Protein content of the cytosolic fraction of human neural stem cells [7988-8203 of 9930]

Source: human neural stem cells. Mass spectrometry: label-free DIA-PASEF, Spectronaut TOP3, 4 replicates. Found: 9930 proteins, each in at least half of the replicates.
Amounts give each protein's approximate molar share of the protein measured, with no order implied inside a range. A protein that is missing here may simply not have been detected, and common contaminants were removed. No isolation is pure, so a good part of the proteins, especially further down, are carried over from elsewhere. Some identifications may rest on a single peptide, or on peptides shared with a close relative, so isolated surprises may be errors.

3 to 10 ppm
Putative protein-lysine deacylase ABHD14B (ABHD14B)
A disintegrin and metalloproteinase with thrombospondin motifs 9 (ADAMTS9)
Cytosolic carboxypeptidase-like protein 5 (AGBL5)
Arf-GAP domain and FG repeat-containing protein 2 (AGFG2)
Protein argonaute-4 (AGO4)
1-acyl-sn-glycerol-3-phosphate acyltransferase gamma (AGPAT3)
UDP-N-acetylglucosamine transferase subunit ALG13 (ALG13)
Angiomotin-like protein 1 (AMOTL1)
Apolipoprotein L2 (APOL2)
Arginase-1 (ARG1)
Rho GTPase-activating protein 23 (ARHGAP23)
Rho GTPase-activating protein 42 (ARHGAP42)
Arrestin domain-containing protein 1 (ARRDC1)
Asparagine synthetase domain-containing protein 1 (ASNSD1)
ATPase family AAA domain-containing protein 5 (ATAD5)
Autophagy-related protein 101 (ATG101)
Breast cancer type 2 susceptibility protein (BRCA2)
F-box/WD repeat-containing protein 1A (BTRC)
UPF0688 protein C1orf174 (C1orf174)
C2 domain-containing protein 3 (C2CD3)
Calcium-binding and coiled-coil domain-containing protein 1 (CALCOCO1)
Protein CC2D2B (CC2D2B)
Coiled-coil domain-containing protein 152 (CCDC152)
Coiled-coil domain-containing protein 32 (CCDC32)
Cyclin-D1-binding protein 1 (CCNDBP1)
Cyclin-L1 (CCNL1)
Cyclin-dependent kinase 18 (CDK18)
Centrosomal protein of 135 kDa (CEP135)
Muscarinic acetylcholine receptor M5 (CHRM5)
Carbohydrate sulfotransferase 12 (CHST12)
Cytochrome c oxidase assembly factor 1 homolog (COA1)
Collagen alpha-1(IX) chain (COL9A1)
Copine-7 (CPNE7)
Di-N-acetylchitobiase (CTBS)
CXXC-type zinc finger protein 4 (CXXC4)
Protein DBF4 homolog A (DBF4)
DmX-like protein 1 (DMXL1)
Double C2-like domain-containing protein alpha (DOC2A)
Dedicator of cytokinesis protein 5 (DOCK5)
Dynein regulatory complex protein 1 (DRC1)
Dystrobrevin beta (DTNB)
Dual specificity protein phosphatase 14 (DUSP14)
Dual specificity protein phosphatase 4 (DUSP4)
Decapping and exoribonuclease protein (DXO)
Transcription factor COE3 (EBF3)
Enoyl-CoA hydratase domain-containing protein 3, mitochondrial (ECHDC3)
Very long chain fatty acid elongase 2 (ELOVL2)
Structure-specific endonuclease subunit EME1 (EME1)
Laforin (EPM2A)
N-acetyltransferase ESCO1 (ESCO1)
Ethanolamine kinase 2 (ETNK2)
Fas apoptotic inhibitory molecule 1 (FAIM)
Protein FAM131B (FAM131B)
Protein FAM200A (FAM200A)
F-box/LRR-repeat protein 15 (FBXL15)
F-box/LRR-repeat protein 17 (FBXL17)
F-box only protein 33 (FBXO33)
F-box only protein 44 (FBXO44)
F-BAR and double SH3 domains protein 1 (FCHSD1)
L-fucose kinase (FCSK)
Acyl-coenzyme A diphosphatase FITM2 (FITM2)
Forkhead box protein J2 (FOXJ2)
Protein fuzzy homolog (FUZ)
Golgi-associated RAB2 interactor protein 6 (GARIN6)
Growth arrest-specific protein 1 (GAS1)
Guanine nucleotide-binding protein subunit beta-5 (GNB5)
Protein GPR108 (GPR108)
Transcription factor HES-4 (HES4)
HLA class I histocompatibility antigen, B alpha chain (HLA-B)
Putative HLA class I histocompatibility antigen, alpha chain H (HLA-H)
Interferon alpha-inducible protein 27-like protein 2 (IFI27L2)
Inner centromere protein (INCENP)
Inositol polyphosphate 1-phosphatase (INPP1)
Integrin beta-8 (ITGB8)
Intersectin-2 (ITSN2)
Janus kinase and microtubule-interacting protein 2 (JAKMIP2)
Junction-mediating and -regulatory protein (JMY)
Histone acetyltransferase KAT5 (KAT5)
Katanin-interacting protein (KATNIP)
Kazrin (KAZN)
Voltage-gated potassium channel subunit beta-2 (KCNAB2)
Lysine-specific histone demethylase 2 (KDM1B)
Uncharacterized protein KIAA0513 (KIAA0513)
Kinesin-like protein KIF16B (KIF16B)
Kinesin-like protein KIF3C (KIF3C)
Krueppel-like factor 13 (KLF13)
Importin subunit alpha-6 (KPNA5)
Lebercilin (LCA5)
DNA ligase 4 (LIG4)
Lysyl oxidase homolog 1 (LOXL1)
Phosphatidate phosphatase LPIN3 (LPIN3)
Low-density lipoprotein receptor-related protein 1B (LRP1B)
Protein LTO1 homolog (LTO1)
LYR motif-containing protein 9 (LYRM9)
MAP kinase-activating death domain protein (MADD)
Microtubule-associated serine/threonine-protein kinase 2 (MAST2)
Probable methyltransferase-like protein 25 (METTL25)
Methylated-DNA--protein-cysteine methyltransferase (MGMT)
Ubiquitin carboxyl-terminal hydrolase MINDY-2 (MINDY2)
Mis18-binding protein 1 (MIS18BP1)
MOB kinase activator 2 (MOB2)
rRNA methyltransferase 1, mitochondrial (MRM1)
N-alpha-acetyltransferase 38, NatC auxiliary subunit (NAA38)
Putative nascent polypeptide-associated complex subunit alpha-like protein (NACA4P)
NAC-alpha domain-containing protein 1 (NACAD)
N-acetylglucosamine-1-phosphodiester alpha-N-acetylglucosaminidase (NAGPA)
Beta-soluble NSF attachment protein (NAPB)
Protein NDNF (NDNF)
Bifunctional heparan sulfate N-deacetylase/N-sulfotransferase 1 (NDST1)
Nuclear factor of activated T-cells 5 (NFAT5)
NHL repeat-containing protein 3 (NHLRC3)
Neuroligin-4, X-linked (NLGN4X)
Serine/threonine-protein kinase NLK (NLK)
Pro-neuregulin-1, membrane-bound isoform (NRG1)
tRNA (cytosine(34)-C(5))-methyltransferase, mitochondrial (NSUN3)
Acyl-coenzyme A diphosphatase NUDT19 (NUDT19)
Polyadenylate-binding protein 5 (PABPC5)
Polyadenylate-binding protein-interacting protein 2B (PAIP2B)
Protein-L-isoaspartate O-methyltransferase domain-containing protein 1 (PCMTD1)
Platelet-derived growth factor receptor beta (PDGFRB)
All trans-polyprenyl-diphosphate synthase PDSS1 (PDSS1)
Peroxisome biogenesis factor 2 (PEX2)
Phosphoglycerate mutase 2 (PGAM2)
Phosphorylase b kinase regulatory subunit alpha, skeletal muscle isoform (PHKA1)
Pleckstrin homology-like domain family A member 3 (PHLDA3)
PH domain leucine-rich repeat-containing protein phosphatase 2 (PHLPP2)
Phosphatidylinositol N-acetylglucosaminyltransferase subunit Q (PIGQ)
Polymeric immunoglobulin receptor (PIGR)
85/88 kDa calcium-independent phospholipase A2 (PLA2G6)
1-phosphatidylinositol 4,5-bisphosphate phosphodiesterase beta-4 (PLCB4)
cAMP-dependent protein kinase catalytic subunit PRKX (PRKX)
DNA repair protein RAD51 homolog 4 (RAD51D)
RNA guanine-N7 methyltransferase activating subunit (RAMAC)
Ran guanine nucleotide release factor (RANGRF)
Roquin-2 (RC3H2)
Raftlin-2 (RFTN2)
DNA-binding protein RFXANK (RFXANK)
E3 ubiquitin-protein ligase RNF149 (RNF149)
E3 ubiquitin-protein ligase RNF168 (RNF168)
Ribosomal protein S6 kinase alpha-6 (RPS6KA6)
Remodeling and spacing factor 1 (RSF1)
Reticulon-4 receptor-like 2 (RTN4RL2)
AP-4 complex accessory subunit RUSC2 (RUSC2)
Scavenger receptor class A member 3 (SCARA3)
Scavenger receptor class F member 2 (SCARF2)
Succinate dehydrogenase assembly factor 4, mitochondrial (SDHAF4)
Semaphorin-3A (SEMA3A)
Semaphorin-3F (SEMA3F)
N-lysine methyltransferase SETD6 (SETD6)
SH2B adapter protein 2 (SH2B2)
SH3 domain-containing protein 19 (SH3D19)
SHC-transforming protein 3 (SHC3)
SHC SH2 domain-binding protein 1 (SHCBP1)
Protein Shroom4 (SHROOM4)
Single Ig IL-1-related receptor (SIGIRR)
Homeobox protein SIX4 (SIX4)
Solute carrier family 23 member 2 (SLC23A2)
Mitochondrial adenyl nucleotide antiporter SLC25A25 (SLC25A25)
Solute carrier family 35 member F1 (SLC35F1)
Solute carrier family 35 member F2 (SLC35F2)
Zinc transporter ZIP9 (SLC39A9)
Schlafen family member 5 (SLFN5)
SWI/SNF-related matrix-associated actin-dependent regulator of chromatin subfamily A member 2 (SMARCA2)
snRNA-activating protein complex subunit 1 (SNAPC1)
Sorting nexin-14 (SNX14)
Sorting nexin-25 (SNX25)
Sperm surface protein Sp17 (SPA17)
Kunitz-type protease inhibitor 1 (SPINT1)
Microtubule nucleation factor SSNA1 (SSNA1)
Alpha-N-acetylgalactosaminide alpha-2,6-sialyltransferase 5 (ST6GALNAC5)
SCL-interrupting locus protein (STIL)
STE20-related kinase adapter protein beta (STRADB)
Synaptotagmin-17 (SYT17)
TBC1 domain family member 1 (TBC1D1)
Tectonin beta-propeller repeat-containing protein 1 (TECPR1)
Methylcytosine dioxygenase TET3 (TET3)
Testis-expressed protein 2 (TEX2)
U6 snRNA (guanine-N(2))-methyltransferase THUMPD2 (THUMPD2)
TERF1-interacting nuclear factor 2 (TINF2)
Transmembrane protein 104 (TMEM104)
Transmembrane protein 120B (TMEM120B)
Transmembrane protein 243 (TMEM243)
Transmembrane protein 35B (TMEM35B)
Transmembrane protein 88 (TMEM88)
Transmembrane protein 9B (TMEM9B)
Poly [ADP-ribose] polymerase tankyrase-1 (TNKS)
Tubulin polymerization-promoting protein (TPPP)
Transcriptional-regulating factor 1 (TRERF1)
Short transient receptor potential channel 4-associated protein (TRPC4AP)
t-SNARE domain-containing protein 1 (TSNARE1)
Testis-specific Y-encoded-like protein 2 (TSPYL2)
Tetratricopeptide repeat protein 12 (TTC12)
Tubulin epsilon chain (TUBE1)
E3 ubiquitin-protein ligase UHRF1 (UHRF1)
Uronyl 2-sulfotransferase (UST)
UV radiation resistance-associated gene protein (UVRAG)
Vascular endothelial zinc finger 1 (VEZF1)
WD repeat domain phosphoinositide-interacting protein 1 (WIPI1)
Wilms tumor protein 1-interacting protein (WTIP)
NEDD4-like E3 ubiquitin-protein ligase WWP1 (WWP1)
Xylosyltransferase 2 (XYLT2)
YY1-associated factor 2 (YAF2)
Palmitoyltransferase ZDHHC18 (ZDHHC18)
Zinc finger protein 64 (ZFP64)
Zinc finger protein 143 (ZNF143)
Zinc finger protein 248 (ZNF248)
Zinc finger protein 334 (ZNF334)
Zinc finger protein 468 (ZNF468)
Zinc finger protein 654 (ZNF654)
Zinc finger protein 696 (ZNF696)
Zinc finger protein 721 (ZNF721)
Zinc finger protein 740 (ZNF740)
Zinc finger protein 784 (ZNF784)
Zinc finger protein 805 (ZNF805)
E3 ubiquitin-protein ligase ZNRF1 (ZNRF1)
Zinc finger SWIM domain-containing protein 8 (ZSWIM8)